# LOC_Os03g02540 COP9 signalosome complex subunit 1, putative, expressed, Oryza sativa

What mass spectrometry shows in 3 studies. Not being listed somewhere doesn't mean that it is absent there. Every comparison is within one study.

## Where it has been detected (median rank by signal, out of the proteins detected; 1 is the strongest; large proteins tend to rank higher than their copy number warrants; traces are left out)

  anther [no. 590 of 1700 (1 study)]
  shoot [no. 1700 of 4300 (1 study)]
  shoot (Oryza sativa with Rhizoctonia solani) [no. 1800 of 4300 (1 study)]
  seedling [no. 2200 of 4200 (1 study)]